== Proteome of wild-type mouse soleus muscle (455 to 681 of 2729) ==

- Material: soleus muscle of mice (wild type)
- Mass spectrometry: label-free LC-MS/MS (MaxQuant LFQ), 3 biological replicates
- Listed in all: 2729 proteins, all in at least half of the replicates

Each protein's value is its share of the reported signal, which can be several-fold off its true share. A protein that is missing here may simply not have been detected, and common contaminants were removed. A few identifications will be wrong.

455. Sh3bgr – SH3 domain-binding glutamic acid-rich protein [Q9WUZ7] [0.016%]
456. Uqcrh – Cytochrome b-c1 complex subunit 6, mitochondrial [P99028] [0.016%]
457. Ehd2 – EH domain-containing protein 2 [Q8BH64] [0.016%]
458. Pgam1 – Phosphoglycerate mutase 1 [Q9DBJ1] [0.016%]
459. Nsfl1c – NSFL1 cofactor p47 [Q9CZ44] [0.016%]
460. Prep – Prolyl endopeptidase [Q9QUR6] [0.016%]
461. Fgg – Fibrinogen gamma chain [Q8VCM7] [0.016%]
462. Cndp2 – Cytosolic non-specific dipeptidase [Q9D1A2] [0.016%]
463. Sms – Spermine synthase [P97355] [0.016%]
464. Psma6 – Proteasome subunit alpha type-6 [Q9QUM9] [0.016%]
465. Cp – Ceruloplasmin [Q61147] [0.016%]
466. Cse1l – Exportin-2 [Q9ERK4] [0.016%]
467. Esyt2 – Extended synaptotagmin-2 [Q3TZZ7] [0.016%]
468. Klhl41 – Kelch-like protein 41 [A2AUC9] [0.016%]
469. Ppa2 – Inorganic pyrophosphatase 2, mitochondrial [Q91VM9] [0.015%]
470. Ndufs7 – NADH dehydrogenase [ubiquinone] iron-sulfur protein 7, mitochondrial [Q9DC70] [0.015%]
471. Arf1/Arf3 – ADP-ribosylation factor 1 [P84078] [0.015%]
472. Psmd6 – 26S proteasome non-ATPase regulatory subunit 6 [Q99JI4] [0.015%]
473. Adh1 – Alcohol dehydrogenase 1 [P00329] [0.015%]
474. Suclg2 – Succinate--CoA ligase [GDP-forming] subunit beta, mitochondrial [Q9Z2I8] [0.015%]
475. Rac1/Rac3 – Ras-related C3 botulinum toxin substrate 1 [P63001] [0.015%]
476. Crat – Carnitine O-acetyltransferase [P47934] [0.015%]
477. Cct5 – T-complex protein 1 subunit epsilon [P80316] [0.015%]
478. Coq6 – Ubiquinone biosynthesis monooxygenase COQ6, mitochondrial [Q8R1S0] [0.015%]
479. Psma5 – Proteasome subunit alpha type-5 [Q9Z2U1] [0.015%]
480. Psmc6 – 26S proteasome regulatory subunit 10B [P62334] [0.015%]
481. Pfn2 – Profilin-2 [Q9JJV2] [0.014%]
482. Rplp2 – Large ribosomal subunit protein P2 [P99027] [0.014%]
483. Clybl – Citramalyl-CoA lyase, mitochondrial [Q8R4N0] [0.014%]
484. Hsd17b10 – 3-hydroxyacyl-CoA dehydrogenase type-2 [O08756] [0.014%]
485. Aars1 – Alanine--tRNA ligase, cytoplasmic [Q8BGQ7] [0.014%]
486. Pgls – 6-phosphogluconolactonase [Q9CQ60] [0.014%]
487. Dmd – Dystrophin [P11531] [0.014%]
488. Gsr – Glutathione reductase, mitochondrial [P47791] [0.014%]
489. Cab39 – Calcium-binding protein 39 [Q06138] [0.014%]
490. Blvrb – Flavin reductase (NADPH) [Q923D2] [0.014%]
491. Akr7a2 – Aflatoxin B1 aldehyde reductase member 2 [Q8CG76] [0.014%]
492. Rhoa – Transforming protein RhoA [Q9QUI0] [0.014%]
493. Uggt1 – UDP-glucose:glycoprotein glucosyltransferase 1 [Q6P5E4] [0.014%]
494. Pcbp1 – Poly(rC)-binding protein 1 [P60335] [0.014%]
495. Uqcr10 – Cytochrome b-c1 complex subunit 9 [Q8R1I1] [0.014%]
496. Ptpn11 – Tyrosine-protein phosphatase non-receptor type 11 [P35235] [0.014%]
497. Capn1 – Calpain-1 catalytic subunit [O35350] [0.014%]
498. Dusp3 – Dual specificity protein phosphatase 3 [Q9D7X3] [0.014%]
499. Idh1 – Isocitrate dehydrogenase [NADP] cytoplasmic [O88844] [0.014%]
500. Glrx – Glutaredoxin-1 [Q9QUH0] [0.014%]
501. Ndufa5 – NADH dehydrogenase [ubiquinone] 1 alpha subcomplex subunit 5 [Q9CPP6] [0.014%]
502. Gart – Trifunctional purine biosynthetic protein adenosine-3 [Q64737] [0.014%]
503. Prps1 – Ribose-phosphate pyrophosphokinase 1 [Q9D7G0] [0.014%]
504. Rab1a – small monomeric GTPase [Q5SW88] [0.014%]
505. S100a10 – Protein S100-A10 [P08207] [0.013%]
506. Sar1b – Small COPII coat GTPase SAR1B [Q9CQC9] [0.013%]
507. Wars1 – Tryptophan--tRNA ligase, cytoplasmic [P32921] [0.013%]
508. Atp5mk – ATP synthase F(0) complex subunit k, mitochondrial [Q78IK2] [0.013%]
509. Ppp2ca – Serine/threonine-protein phosphatase 2A catalytic subunit alpha isoform [P63330] [0.013%]
510. Ndufs5 – NADH dehydrogenase [ubiquinone] iron-sulfur protein 5 [Q99LY9] [0.013%]
511. Col6a3 – Collagen, type VI, alpha 3 [J3QQ16] [0.013%]
512. H4c1 – Histone H4 [P62806] [0.013%]
513. Ndufa7 – NADH dehydrogenase [ubiquinone] 1 alpha subcomplex subunit 7 [Q9Z1P6] [0.013%]
514. Kyat1 – Kynurenine--oxoglutarate transaminase 1 [Q8BTY1] [0.013%]
515. Abhd11 – sn-1-specific diacylglycerol lipase ABHD11 [Q8K4F5] [0.013%]
516. Psmb1 – Proteasome subunit beta type-1 [O09061] [0.013%]
517. Sec31b – Protein transport protein Sec31B [Q3TZ89] [0.013%]
518. Atic – Bifunctional purine biosynthesis protein ATIC [Q9CWJ9] [0.013%]
519. Ca1 – Carbonic anhydrase 1 [P13634] [0.013%]
520. Qdpr – Dihydropteridine reductase [Q8BVI4] [0.013%]
521. Otub1 – Ubiquitin thioesterase OTUB1 [Q7TQI3] [0.013%]
522. Ppm1b – Protein phosphatase 1B [P36993] [0.013%]
523. Eef1a1 – Elongation factor 1-alpha 1 [P10126] [0.013%]
524. Aimp1 – Aminoacyl tRNA synthase complex-interacting multifunctional protein 1 [P31230] [0.013%]
525. Scp2 – Sterol carrier protein 2 [P32020] [0.013%]
526. Rab11b – Ras-related protein Rab-11B [P46638] [0.013%]
527. Pdpr – Pyruvate dehydrogenase phosphatase regulatory subunit, mitochondrial [Q7TSQ8] [0.013%]
528. Myl6b – Myosin light chain 6B [Q8CI43] [0.013%]
529. Hnrnpk – Heterogeneous nuclear ribonucleoprotein K [P61979] [0.013%]
530. Myh3 – Myosin-3 [P13541] [0.013%]
531. Gstz1 – Maleylacetoacetate isomerase [Q9WVL0] [0.013%]
532. Cd36 – Platelet glycoprotein 4 [Q08857] [0.013%]
533. Tcap – Telethonin [O70548] [0.013%]
534. Cops4 – COP9 signalosome complex subunit 4 [O88544] [0.013%]
535. Paics – Bifunctional phosphoribosylaminoimidazole carboxylase/phosphoribosylaminoimidazole succinocarboxamide synthetase [Q9DCL9] [0.013%]
536. Rab10 – Ras-related protein Rab-10 [P61027] [0.013%]
537. Cox7a1 – Cytochrome c oxidase subunit 7A1, mitochondrial [P56392] [0.013%]
538. Aco1 – Cytoplasmic aconitate hydratase [P28271] [0.013%]
539. Cct3 – T-complex protein 1 subunit gamma [P80318] [0.012%]
540. Sptan1 – Spectrin alpha chain, non-erythrocytic 1 [A3KGU9] [0.012%]
541. Mybpc2 – Myosin-binding protein C, fast-type [Q5XKE0] [0.012%]
542. Capn2 – Calpain-2 catalytic subunit [O08529] [0.012%]
543. Kcna7 – Potassium voltage-gated channel subfamily A member 7 [Q17ST2] [0.012%]
544. Ndufb5 – NADH dehydrogenase [ubiquinone] 1 beta subcomplex subunit 5, mitochondrial [Q9CQH3] [0.012%]
545. Akr1a1 – Aldo-keto reductase family 1 member A1 [Q9JII6] [0.012%]
546. Acp1 – Low molecular weight phosphotyrosine protein phosphatase [Q9D358] [0.012%]
547. Ces1d – Carboxylesterase 1D [Q8VCT4] [0.012%]
548. Phkg1 – Phosphorylase b kinase gamma catalytic chain, skeletal muscle/heart isoform [P07934] [0.012%]
549. Hsdl2 – Hydroxysteroid dehydrogenase-like protein 2 [Q2TPA8] [0.012%]
550. Blmh – Bleomycin hydrolase [Q8R016] [0.012%]
551. Psmb3 – Proteasome subunit beta type-3 [Q9R1P1] [0.012%]
552. Nutf2 – Nuclear transport factor 2 [P61971] [0.012%]
553. Cdh13 – Cadherin-13 [Q9WTR5] [0.012%]
554. Cyb5r3 – NADH-cytochrome b5 reductase 3 [Q9DCN2] [0.012%]
555. Prkar1a – cAMP-dependent protein kinase type I-alpha regulatory subunit [Q9DBC7] [0.012%]
556. Tcp1 – T-complex protein 1 subunit alpha [P11983] [0.012%]
557. Ube2v2 – Ubiquitin-conjugating enzyme E2 variant 2 [Q9D2M8] [0.012%]
558. Hspg2 – Basement membrane-specific heparan sulfate proteoglycan core protein [Q05793] [0.012%]
559. Ctsb – Cathepsin B [P10605] [0.012%]
560. Apobec2 – C->U-editing enzyme APOBEC-2 [Q9WV35] [0.012%]
561. Ide – Insulin-degrading enzyme [Q9JHR7] [0.012%]
562. Oplah – 5-oxoprolinase [Q8K010] [0.012%]
563. Psmb2 – Proteasome subunit beta type-2 [Q9R1P3] [0.012%]
564. Vwa8 – von Willebrand factor A domain-containing protein 8 [Q8CC88] [0.012%]
565. Cavin2 – Caveolae-associated protein 2 [Q63918] [0.011%]
566. Cct6a – T-complex protein 1 subunit zeta [P80317] [0.011%]
567. Hagh – Hydroxyacylglutathione hydrolase, mitochondrial [Q99KB8] [0.011%]
568. Hmgcl – Hydroxymethylglutaryl-CoA lyase, mitochondrial [P38060] [0.011%]
569. Map3k20 – Mitogen-activated protein kinase kinase kinase 20 [Q9ESL4] [0.011%]
570. Ndufa2 – NADH dehydrogenase [ubiquinone] 1 alpha subcomplex subunit 2 [Q9CQ75] [0.011%]
571. Prdx4 – Peroxiredoxin-4 [O08807] [0.011%]
572. Tpp2 – Tripeptidyl-peptidase 2 [Q64514] [0.011%]
573. Psmb7 – Proteasome subunit beta type-7 [P70195] [0.011%]
574. Atp1a1 – Sodium/potassium-transporting ATPase subunit alpha-1 [Q8VDN2] [0.011%]
575. Vim – Vimentin [P20152] [0.011%]
576. Cap2 – Adenylyl cyclase-associated protein 2 [Q9CYT6] [0.011%]
577. Rars1 – Arginine--tRNA ligase, cytoplasmic [Q9D0I9] [0.011%]
578. Cct7 – T-complex protein 1 subunit eta [P80313] [0.011%]
579. Kif5b – Kinesin-1 heavy chain [Q61768] [0.011%]
580. Dusp29 – Dual specificity phosphatase 29 [Q8BK84] [0.011%]
581. Pdlim5 – PDZ and LIM domain protein 5 [Q8CI51] [0.011%]
582. Map2k1 – Dual specificity mitogen-activated protein kinase kinase 1 [P31938] [0.011%]
583. Hdhd2 – Haloacid dehalogenase-like hydrolase domain-containing protein 2 [Q3UGR5] [0.011%]
584. Pafah1b1 – Platelet-activating factor acetylhydrolase IB subunit beta [P63005] [0.011%]
585. Acadsb – Short/branched chain specific acyl-CoA dehydrogenase, mitochondrial [Q9DBL1] [0.011%]
586. Dnpep – Aspartyl aminopeptidase [Q9Z2W0] [0.011%]
587. Cacna2d1 – Voltage-dependent calcium channel subunit alpha-2/delta-1 [O08532] [0.011%]
588. Pdp1 – [Pyruvate dehydrogenase [acetyl-transferring]]-phosphatase 1, mitochondrial [Q3UV70] [0.011%]
589. Anxa3 – Annexin A3 [O35639] [0.011%]
590. Psmd14 – 26S proteasome non-ATPase regulatory subunit 14 [O35593] [0.011%]
591. Hspa2 – Heat shock-related 70 kDa protein 2 [P17156] [0.011%]
592. Ndufb8 – NADH dehydrogenase [ubiquinone] 1 beta subcomplex subunit 8, mitochondrial [Q9D6J5] [0.011%]
593. Vapb – Vesicle-associated membrane protein-associated protein B [Q9QY76] [0.011%]
594. Serpinc1 – Antithrombin-III [P32261] [0.011%]
595. Rbpms – RNA-binding protein with multiple splicing [Q9WVB0] [0.011%]
596. Epb41 – Protein 4.1 [P48193] [0.011%]
597. Suox – Sulfite oxidase, mitochondrial [Q8R086] [0.01%]
598. Dars1 – Aspartate--tRNA ligase, cytoplasmic [Q922B2] [0.01%]
599. Ndufb6 – NADH dehydrogenase [ubiquinone] 1 beta subcomplex subunit 6 [Q3UIU2] [0.01%]
600. Dynll2 – Dynein light chain 2, cytoplasmic [Q9D0M5] [0.01%]
601. Bphl – Serine hydrolase BPHL [Q8R164] [0.01%]
602. Hnrnpd – Heterogeneous nuclear ribonucleoprotein D0 [Q60668] [0.01%]
603. Reep5 – Receptor expression-enhancing protein 5 [Q60870] [0.01%]
604. Fermt2 – Fermitin family homolog 2 [Q8CIB5] [0.01%]
605. Decr1 – 2,4-dienoyl-CoA reductase [(3E)-enoyl-CoA-producing], mitochondrial [Q9CQ62] [0.01%]
606. Cct4 – T-complex protein 1 subunit delta [P80315] [0.01%]
607. Psap – Prosaposin [Q61207] [0.01%]
608. Nars1 – Asparagine--tRNA ligase, cytoplasmic [Q8BP47] [0.01%]
609. Actg1 – Actin, cytoplasmic 2 [P63260] [0.01%]
610. Ywhab – 14-3-3 protein beta/alpha [Q9CQV8] [0.01%]
611. Gsta4 – Glutathione S-transferase A4 [P24472] [0.01%]
612. Nid1 – Nidogen-1 [P10493] [0.0099%]
613. Ech1 – Delta(3,5)-Delta(2,4)-dienoyl-CoA isomerase, mitochondrial [O35459] [0.0099%]
614. Xirp1 – Xin actin-binding repeat-containing protein 1 [O70373] [0.0099%]
615. Pdlim3 – PDZ and LIM domain protein 3 [O70209] [0.0098%]
616. Casq2 – Calsequestrin-2 [O09161] [0.0098%]
617. Cox8b – Cytochrome c oxidase subunit 8B, mitochondrial [P48772] [0.0098%]
618. H2bc4/H2bc9/H2bc7/… – Histone H2B type 1-C/E/G [Q6ZWY9] [0.0097%]
619. Aldh1a1 – Aldehyde dehydrogenase 1A1 [P24549] [0.0097%]
620. Cops2 – COP9 signalosome complex subunit 2 [P61202] [0.0097%]
621. Fgb – Fibrinogen beta chain [Q8K0E8] [0.0096%]
622. Pitpna – Phosphatidylinositol transfer protein alpha isoform [P53810] [0.0096%]
623. Rad23b – UV excision repair protein RAD23 homolog B [P54728] [0.0096%]
624. Xdh – Xanthine dehydrogenase/oxidase [Q00519] [0.0096%]
625. Bloc1s5 – Biogenesis of lysosome-related organelles complex 1 subunit 5 [Q8R015] [0.0096%]
626. Ephx1 – Epoxide hydrolase 1 [Q9D379] [0.0096%]
627. Synm – Synemin [Q70IV5] [0.0096%]
628. Prelp – Prolargin [Q9JK53] [0.0095%]
629. Dpp3 – Dipeptidyl peptidase 3 [Q99KK7] [0.0095%]
630. Gnb2 – Guanine nucleotide-binding protein G(I)/G(S)/G(T) subunit beta-2 [P62880] [0.0094%]
631. Ehd1 – EH domain-containing protein 1 [Q9WVK4] [0.0094%]
632. Mecr – Enoyl-[acyl-carrier-protein] reductase, mitochondrial [Q9DCS3] [0.0093%]
633. Gps1 – COP9 signalosome complex subunit 1 [Q99LD4] [0.0092%]
634. Grpel1 – GrpE protein homolog 1, mitochondrial [Q99LP6] [0.0092%]
635. Fga – Fibrinogen alpha chain [E9PV24] [0.0092%]
636. Ppp1r7 – Protein phosphatase 1 regulatory subunit 7 [Q3UM45] [0.0092%]
637. Elob – Elongin-B [P62869] [0.0091%]
638. Ndufs4 – NADH dehydrogenase [ubiquinone] iron-sulfur protein 4, mitochondrial [Q9CXZ1] [0.0091%]
639. Vwa5a – von Willebrand factor A domain-containing protein 5A [Q99KC8] [0.0091%]
640. Psme1 – Proteasome activator complex subunit 1 [P97371] [0.009%]
641. Tom1 – Target of Myb1 membrane trafficking protein [O88746] [0.009%]
642. Ptgr2 – Prostaglandin reductase 2 [Q8VDQ1] [0.009%]
643. Fahd2a – Oxaloacetate tautomerase Fahd2a, mitochondrial [Q3TC72] [0.0089%]
644. Lamc1 – Laminin subunit gamma-1 [P02468] [0.0089%]
645. Prune1 – Exopolyphosphatase PRUNE1 [Q8BIW1] [0.0089%]
646. Atp6v1a – V-type proton ATPase catalytic subunit A [P50516] [0.0089%]
647. Ckb – Creatine kinase B-type [Q04447] [0.0088%]
648. Cryz – Quinone oxidoreductase [P47199] [0.0088%]
649. Acad12 – Acyl-Coenzyme A dehydrogenase family, member 12 [D3Z7X0] [0.0088%]
650. Impa1 – Inositol monophosphatase 1 [O55023] [0.0088%]
651. Mapk14 – Mitogen-activated protein kinase 14 [P47811] [0.0088%]
652. Arl6ip5 – PRA1 family protein 3 [Q8R5J9] [0.0087%]
653. Lama2 – Laminin subunit alpha-2 [Q60675] [0.0087%]
654. Ppp3ca – Protein phosphatase 3 catalytic subunit alpha [P63328] [0.0087%]
655. Nqo2 – Ribosyldihydronicotinamide dehydrogenase [quinone] [Q9JI75] [0.0087%]
656. Naxe – NAD(P)H-hydrate epimerase [Q8K4Z3] [0.0087%]
657. Cul5 – Cullin-5 [Q9D5V5] [0.0087%]
658. Fhl3 – Four and a half LIM domains protein 3 [Q9R059] [0.0086%]
659. Ak2 – Adenylate kinase 2, mitochondrial [Q9WTP6] [0.0086%]
660. Myot – Myotilin [Q9JIF9] [0.0086%]
661. Gpt – Alanine aminotransferase 1 [Q8QZR5] [0.0086%]
662. Cfl1 – Cofilin-1 [P18760] [0.0086%]
663. Dhdh – Trans-1,2-dihydrobenzene-1,2-diol dehydrogenase [Q9DBB8] [0.0086%]
664. Col6a1 – Collagen alpha-1(VI) chain [Q04857] [0.0085%]
665. Dync1h1 – Cytoplasmic dynein 1 heavy chain 1 [Q9JHU4] [0.0085%]
666. Txlnb – Beta-taxilin [Q8VBT1] [0.0085%]
667. Psmb6 – Proteasome subunit beta type-6 [Q60692] [0.0085%]
668. Fis1 – Mitochondrial fission 1 protein [Q9CQ92] [0.0085%]
669. Psmb4 – Proteasome subunit beta type-4 [P99026] [0.0084%]
670. Inmt – Indolethylamine N-methyltransferase [P40936] [0.0084%]
671. Pitrm1 – Presequence protease, mitochondrial [Q8K411] [0.0084%]
672. Atl2 – Atlastin-2 [Q6PA06] [0.0084%]
673. Eif4a1 – Eukaryotic initiation factor 4A-I [P60843] [0.0083%]
674. Glul – Glutamine synthetase [P15105] [0.0083%]
675. Tagln2 – Transgelin-2 [Q9WVA4] [0.0083%]
676. Isoc2a – Isochorismatase domain-containing protein 2A [P85094] [0.0083%]
677. Pter – N-acetyltaurine hydrolase [Q60866] [0.0082%]
678. Pdia6 – Protein disulfide-isomerase A6 [Q922R8] [0.0082%]
679. Uchl3/Uchl4 – Ubiquitin carboxyl-terminal hydrolase isozyme L3 [Q9JKB1] [0.0081%]
680. Gmpr – GMP reductase 1 [Q9DCZ1] [0.0081%]
681. Cops5 – COP9 signalosome complex subunit 5 [O35864] [0.0081%]